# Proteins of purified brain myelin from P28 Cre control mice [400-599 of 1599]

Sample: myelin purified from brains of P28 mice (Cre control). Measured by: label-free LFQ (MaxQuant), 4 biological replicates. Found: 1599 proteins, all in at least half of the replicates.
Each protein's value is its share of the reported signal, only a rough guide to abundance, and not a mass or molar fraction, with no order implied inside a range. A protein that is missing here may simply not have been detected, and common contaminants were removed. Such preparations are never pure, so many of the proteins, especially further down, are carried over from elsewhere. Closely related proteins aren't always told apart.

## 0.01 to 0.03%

| gene | description | annotated in |
| --- | --- | --- |
| Abat | 4-aminobutyrate aminotransferase, mitochondrial | mitochondrion |
| Abhd17b | Alpha/beta hydrolase domain-containing protein 17B | cell membrane and recycling endosome membrane |
| Acat1 | Acetyl-CoA acetyltransferase, mitochondrial | mitochondrion |
| Acsl6 | Long-chain-fatty-acid--CoA ligase 6 | mitochondrion and peroxisome |
| Actr1a | Alpha-centractin | cytoplasm and cytoskeleton |
| Actr2 | Actin-related protein 2 | cytoplasm and cytoskeleton |
| Adam10 | Disintegrin and metalloproteinase domain-containing protein 10 | cell membrane and Golgi |
| Agk | Acylglycerol kinase, mitochondrial | mitochondrion |
| Agpat4 | 1-acyl-sn-glycerol-3-phosphate acyltransferase delta | endoplasmic reticulum |
| Aifm1 | Apoptosis-inducing factor 1, mitochondrial | mitochondrion and cytoplasm |
| Aldh5a1 | Succinate-semialdehyde dehydrogenase, mitochondrial | mitochondrion |
| Anp32a | Acidic leucine-rich nuclear phosphoprotein 32 family member A | nucleus and cytoplasm |
| Anxa11 | Annexin A11 | cytoplasm and melanosome |
| Anxa5 | Annexin A5 |  |
| Ap2s1 | AP-2 complex subunit sigma | cell membrane and membrane |
| Atp2b4 | Plasma membrane calcium-transporting ATPase 4 | membrane and cell projection |
| Atp5if1 | ATPase inhibitor, mitochondrial | mitochondrion |
| Atp5pf | ATP synthase peripheral stalk subunit F6, mitochondrial | mitochondrion |
| Atp6v1c1 | V-type proton ATPase subunit C 1 | cytoplasmic vesicle and secretory vesicle |
| Atp6v1e1 | V-type proton ATPase subunit E 1 | apical cell membrane and cytoplasmic vesicle |
| Atp6v1g2 | V-type proton ATPase subunit G 2 | melanosome and cytoplasmic vesicle |
| Atp8a1 | Phospholipid-transporting ATPase IA | cytoplasmic vesicle and secretory vesicle |
| Auh | Methylglutaconyl-CoA hydratase, mitochondrial | mitochondrion |
| Bsg | Basigin | cell membrane and photoreceptor inner segment |
| Bsn | Protein bassoon | cytoplasm and presynaptic active zone |
| Ca2 | Carbonic anhydrase 2 | cytoplasm and cell membrane |
| Cacna2d1 | Voltage-dependent calcium channel subunit alpha-2/delta-1 | membrane and cell membrane |
| Calr | Calreticulin | endoplasmic reticulum and cytoplasm |
| Camkv | CaM kinase-like vesicle-associated protein | cell membrane and cytoplasmic vesicle membrane |
| Cd200 | OX-2 membrane glycoprotein | cell membrane |
| Chchd3 | MICOS complex subunit Mic19 | mitochondrion and cytoplasm |
| Ckap5 | Cytoskeleton-associated protein 5 | cytoplasm and cytoskeleton |
| Clec2l | C-type lectin domain family 2 member L | membrane |
| Crip2 | Cysteine-rich protein 2 |  |
| Ctnna2 | Catenin alpha-2 | cell membrane and cytoplasm |
| Ctnnd1 | Catenin delta-1 |  |
| Cyb5b | Cytochrome b5 type B | mitochondrion |
| Cyb5r3 | NADH-cytochrome b5 reductase 3 | endoplasmic reticulum and mitochondrion |
| Dlg2 | Disks large homolog 2 | cell membrane and postsynaptic density |
| Dlst | Dihydrolipoyllysine-residue succinyltransferase component of 2-oxoglutarate dehydrogenase complex, mitochondrial | mitochondrion and nucleus |
| Dock1 | Dedicator of cytokinesis protein 1 | cytoplasm and membrane |
| Dpp10 | Inactive dipeptidyl peptidase 10 | cell membrane |
| Dpysl3 | Dihydropyrimidinase-related protein 3 | cytoplasm and cell projection |
| Dpysl5 | Dihydropyrimidinase-related protein 5 | cytoplasm |
| Dynll1 | Dynein light chain 1, cytoplasmic | cytoplasm and cytoskeleton |
| Eci1 | Enoyl-CoA delta isomerase 1, mitochondrial | mitochondrion |
| Ehd2 | EH domain-containing protein 2 | cell membrane and membrane |
| Ehd4 | EH domain-containing protein 4 | early endosome membrane and recycling endosome membrane |
| Elmo1 | Engulfment and cell motility protein 1 | cytoplasm and cell membrane |
| Eno2 | Gamma-enolase | cytoplasm and cell membrane |
| Epn2 | Epsin-2 | cytoplasm |
| Ermn | Ermin | cytoplasm and cytoskeleton |
| Exoc1 | Exocyst complex component 1 | midbody and midbody ring |
| Exoc3 | Exocyst complex component 3 | cytoplasm and perinuclear region |
| Exoc5 | Exocyst complex component 5 | cytoplasm and midbody |
| Exoc6b | Exocyst complex component 6B |  |
| Fam177a1 | Protein FAM177A1 |  |
| Fh | Fumarate hydratase, mitochondrial | mitochondrion and cytoplasm |
| Fscn1 | Fascin | cytoplasm and cytosol |
| Fxyd7 | FXYD domain-containing ion transport regulator 7 | cell membrane |
| Gdap1 | Ganglioside-induced differentiation-associated protein 1 | mitochondrion and cytoplasm |
| Gltp | Glycolipid transfer protein | cytoplasm |
| Gnai3 | Guanine nucleotide-binding protein G(i) subunit alpha-3 | cytoplasm and cell membrane |
| Gnaz | Guanine nucleotide-binding protein G(z) subunit alpha | membrane |
| Gnb4 | Guanine nucleotide-binding protein subunit beta-4 |  |
| Gng2 | Guanine nucleotide-binding protein G(I)/G(S)/G(O) subunit gamma-2 | cell membrane |
| Gng7 | Guanine nucleotide-binding protein G(I)/G(S)/G(O) subunit gamma-7 | cell membrane |
| Gria2 | Glutamate receptor 2 | cell membrane and postsynaptic cell membrane |
| Gstm1 | Glutathione S-transferase Mu 1 | cytoplasm |
| Gstp1/Gstp2 | Glutathione S-transferase P 1 | cytoplasm and mitochondrion |
| Hadha | Trifunctional enzyme subunit alpha, mitochondrial | mitochondrion |
| Hmox2 | Heme oxygenase 2 | microsome membrane and endoplasmic reticulum |
| Hpcal4 | Hippocalcin-like protein 4 |  |
| Hsd17b12 | Very-long-chain 3-oxoacyl-CoA reductase | endoplasmic reticulum |
| Hsd17b4 | Peroxisomal multifunctional enzyme type 2 | peroxisome |
| Hsp90b1 | Endoplasmin | endoplasmic reticulum and sarcoplasmic reticulum lumen |
| Hspa9 | Stress-70 protein, mitochondrial | mitochondrion and nucleus |
| Iqsec1 | IQ motif and SEC7 domain-containing protein 1 | cytoplasm and nucleus |
| Kcnc3 | Voltage-gated potassium channel KCNC3 | cell membrane and presynaptic cell membrane |
| Lancl1 | Glutathione S-transferase LANCL1 | cytoplasm and cell membrane |
| Ldha | L-lactate dehydrogenase A chain | cytoplasm |
| Lgi1 | Leucine-rich glioma-inactivated protein 1 | secreted and synapse |
| Lpar1 | Lysophosphatidic acid receptor 1 | cell surface and cell membrane |
| Lynx1 | Ly-6/neurotoxin-like protein 1 | cell membrane and cell projection |
| Maoa | Amine oxidase [flavin-containing] A | mitochondrion |
| Map2 | Microtubule-associated protein 2 | cytoplasm and cytoskeleton |
| Mapk1 | Mitogen-activated protein kinase 1 | cytoplasm and cytoskeleton |
| Marcksl1 | MARCKS-related protein | cytoplasm and cytoskeleton |
| Mcu | Calcium uniporter protein, mitochondrial | mitochondrion |
| Mgst3 | Glutathione S-transferase 3, mitochondrial | mitochondrion |
| Mpz | Myelin protein P0 | cell membrane |
| Mtco1 | Cytochrome c oxidase subunit 1 | mitochondrion |
| Mtnd1 | NADH-ubiquinone oxidoreductase chain 1 | mitochondrion |
| Myl12a | Myosin, light chain 12A, regulatory, non-sarcomeric |  |
| Myl6 | Myosin light polypeptide 6 |  |
| Myo18a | Unconventional myosin-XVIIIa | Golgi and cytoplasm |
| Nap1l4 | Nucleosome assembly protein 1-like 4 | nucleus and cytoplasm |
| Napa | Alpha-soluble NSF attachment protein | cell membrane |
| Napg | Gamma-soluble NSF attachment protein | membrane and Golgi |
| Ncdn | Neurochondrin | cytoplasm and cytosol |
| Ndufa2 | NADH dehydrogenase [ubiquinone] 1 alpha subcomplex subunit 2 | mitochondrion |
| Ndufb10 | NADH dehydrogenase [ubiquinone] 1 beta subcomplex subunit 10 | mitochondrion |
| Ndufb11 | NADH dehydrogenase [ubiquinone] 1 beta subcomplex subunit 11, mitochondrial | mitochondrion |
| Ndufb3 | NADH dehydrogenase [ubiquinone] 1 beta subcomplex subunit 3 | mitochondrion |
| Ndufb6 | NADH dehydrogenase [ubiquinone] 1 beta subcomplex subunit 6 | mitochondrion |
| Ndufb7 | NADH dehydrogenase [ubiquinone] 1 beta subcomplex subunit 7 | mitochondrion |
| Ndufb8 | NADH dehydrogenase [ubiquinone] 1 beta subcomplex subunit 8, mitochondrial | mitochondrion |
| Ndufs5 | NADH dehydrogenase [ubiquinone] iron-sulfur protein 5 | mitochondrion |
| Ndufs6 | NADH dehydrogenase [ubiquinone] iron-sulfur protein 6, mitochondrial | mitochondrion |
| Ndufs7 | NADH dehydrogenase [ubiquinone] iron-sulfur protein 7, mitochondrial | mitochondrion |
| Ndufs8 | NADH dehydrogenase [ubiquinone] iron-sulfur protein 8, mitochondrial | mitochondrion |
| Ndufv2 | NADH dehydrogenase [ubiquinone] flavoprotein 2, mitochondrial | mitochondrion |
| Nefh | Neurofilament heavy polypeptide | cytoplasm and cytoskeleton |
| Negr1 | Neuronal growth regulator 1 | cell membrane |
| Nf1 | Neurofibromin | nucleus and nucleolus |
| Ngef | Ephexin-1 | cytoplasm and membrane |
| Nherf2 | Na(+)/H(+) exchange regulatory cofactor NHE-RF2 | endomembrane system and nucleus |
| Ogdhl | 2-oxoglutarate dehydrogenase-like, mitochondrial |  |
| P4hb | Protein disulfide-isomerase | endoplasmic reticulum and melanosome |
| Pacsin1 | Protein kinase C and casein kinase substrate in neurons protein 1 | cytoplasm and cell projection |
| Pdha1 | Pyruvate dehydrogenase E1 component subunit alpha, somatic form, mitochondrial | mitochondrion |
| Pdhb | Pyruvate dehydrogenase E1 component subunit beta, mitochondrial | mitochondrion |
| Pex5l | PEX5-related protein |  |
| Pgam1 | Phosphoglycerate mutase 1 |  |
| Pld1 | Phospholipase D1 | cytoplasm and perinuclear region |
| Ppib | Peptidyl-prolyl cis-trans isomerase B | endoplasmic reticulum and melanosome |
| Ppp2r1a | Serine/threonine-protein phosphatase 2A 65 kDa regulatory subunit A alpha isoform | cytoplasm and nucleus |
| Ppp3ca | Protein phosphatase 3 catalytic subunit alpha | cytoplasm and cell membrane |
| Prdx4 | Peroxiredoxin-4 | cytoplasm and endoplasmic reticulum |
| Prdx5 | Peroxiredoxin-5, mitochondrial | mitochondrion and cytoplasm |
| Prrt2 | Proline-rich transmembrane protein 2 | cell membrane and presynaptic cell membrane |
| Psd | PH and SEC7 domain-containing protein 1 | cell membrane and cell projection |
| Pygb | Glycogen phosphorylase, brain form |  |
| Rab18 | Ras-related protein Rab-18 | endoplasmic reticulum and Golgi |
| Rab1b | Ras-related protein Rab-1B | cytoplasm and membrane |
| Rab5a | Ras-related protein Rab-5A | cell membrane and early endosome membrane |
| Rab5b | Ras-related protein Rab-5B | cell membrane and early endosome membrane |
| Rac3 | Ras-related C3 botulinum toxin substrate 3 | cytoplasm and endomembrane system |
| Rasal1 | RasGAP-activating-like protein 1 |  |
| Rtn1 | Reticulon-1 | endoplasmic reticulum and Golgi |
| Sbf1 | Myotubularin-related protein 5 | cytoplasm and perinuclear region |
| Scn2b | Sodium channel regulatory subunit beta-2 | cell membrane and cell projection |
| Sdhc | Succinate dehydrogenase cytochrome b560 subunit, mitochondrial | mitochondrion |
| Septin11 | Septin-11 | cytoplasm and cytoskeleton |
| Sfxn1 | Sideroflexin-1 | mitochondrion |
| Sfxn5 | Sideroflexin-5 | mitochondrion |
| Slc2a3 | Solute carrier family 2, facilitated glucose transporter member 3 | cell membrane and perikaryon |
| Slc44a2 | Choline transporter-like protein 2 | cell membrane and mitochondrion |
| Slc6a9 | Sodium- and chloride-dependent glycine transporter 1 | cell membrane |
| Stx4 | Syntaxin-4 | cell membrane and cell projection |
| Sucla2 | Succinate--CoA ligase [ADP-forming] subunit beta, mitochondrial | mitochondrion |
| Sv2a | Synaptic vesicle glycoprotein 2A | presynapse and cytoplasmic vesicle |
| Synj1 | Synaptojanin-1 | cytoplasm and perinuclear region |
| Syt6 | Synaptotagmin-6 | cytoplasmic vesicle and secretory vesicle |
| Tecr | Very-long-chain enoyl-CoA reductase | endoplasmic reticulum |
| Tjp1 | Tight junction protein 1 | cell membrane and cell junction |
| Tst | Thiosulfate sulfurtransferase | mitochondrion |
| Uba1 | Ubiquitin-like modifier-activating enzyme 1 | cytoplasm and mitochondrion |
| Uchl1 | Ubiquitin carboxyl-terminal hydrolase isozyme L1 | cytoplasm and endoplasmic reticulum |
| Ugt8 | 2-hydroxyacylsphingosine 1-beta-galactosyltransferase | membrane and endoplasmic reticulum |
| Uqcr10 | Cytochrome b-c1 complex subunit 9 | mitochondrion |
| Vapa | Vesicle-associated membrane protein-associated protein A | endoplasmic reticulum and cell membrane |
| Vapb | Vesicle-associated membrane protein-associated protein B | endoplasmic reticulum |
| Wdr1 | WD repeat-containing protein 1 | cytoplasm and cytoskeleton |
| Ywhab | 14-3-3 protein beta/alpha | cytoplasm and melanosome |
| Ywhah | 14-3-3 protein eta | cytoplasm |
| Zdhhc9 | Palmitoyltransferase ZDHHC9 | endoplasmic reticulum and Golgi |

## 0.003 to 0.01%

| symbol | protein name | annotated in |
| --- | --- | --- |
| Aak1 | AP2-associated protein kinase 1 | cell membrane and membrane |
| Acly | ATP-citrate synthase | cytoplasm and cytosol |
| Acot7 | Cytosolic acyl coenzyme A thioester hydrolase | cytoplasm and cytosol |
| Actn4 | Alpha-actinin-4 | nucleus and cytoplasm |
| Alcam | CD166 antigen | cell membrane and cell projection |
| Apoo | MICOS complex subunit Mic26 | mitochondrion and endoplasmic reticulum |
| Arhgdia | Rho GDP-dissociation inhibitor 1 | cytoplasm |
| Arhgef2 | Rho guanine nucleotide exchange factor 2 | cytoplasm and cytoskeleton |
| Arpc4 | Actin-related protein 2/3 complex subunit 4 | cytoplasm and cytoskeleton |
| Atp6v1h | V-type proton ATPase subunit H | cytoplasmic vesicle and clathrin-coated vesicle membrane |
| Bin1 | Myc box-dependent-interacting protein 1 | nucleus and cytoplasm |
| Dclk1 | Serine/threonine-protein kinase DCLK1 |  |
| Dnm1l | Dynamin-1-like protein | cytoplasm and cytosol |
| Epb41l1 | Band 4.1-like protein 1 | cytoplasm and cytoskeleton |
| Folh1 | Glutamate carboxypeptidase 2 | cell membrane |
| Ganab | Neutral alpha-glucosidase AB | endoplasmic reticulum and Golgi |
| H2ac20/Hist2h2aa1 | Histone H2A type 2-C | nucleus and chromosome |
| Inpp5a | Inositol polyphosphate-5-phosphatase A | cell membrane and cell projection |
| Kcnj10 | ATP-sensitive inward rectifier potassium channel 10 | membrane and basolateral cell membrane |
| Lancl2 | LanC-like protein 2 | nucleus and cytoplasm |
| Mras | Ras-related protein M-Ras | cell membrane |
| Nckap1 | Nck-associated protein 1 | cell membrane and cell projection |
| Ndrg2 | Protein NDRG2 | cytoplasm and perinuclear region |
| Ndufa7 | NADH dehydrogenase [ubiquinone] 1 alpha subcomplex subunit 7 | mitochondrion |
| Ociad1 | OCIA domain-containing protein 1 | endosome |
| Ptma | Prothymosin alpha | nucleus |
| Rab21 | Ras-related protein Rab-21 | endoplasmic reticulum and Golgi |
| Rap1gds1 | Rap1 GTPase-GDP dissociation stimulator 1 | cytoplasm and cytosol |
| Rftn1 | Raftlin | cell membrane and cytoplasm |
| Slc16a1 | Monocarboxylate transporter 1 | cell membrane and basolateral cell membrane |
| Slc6a5 | Sodium- and chloride-dependent glycine transporter 2 | cell membrane |
| Syt7 | Synaptotagmin-7 | cell membrane and presynaptic cell membrane |
| Tpm3 | Tropomyosin alpha-3 chain | cytoplasm and cytoskeleton |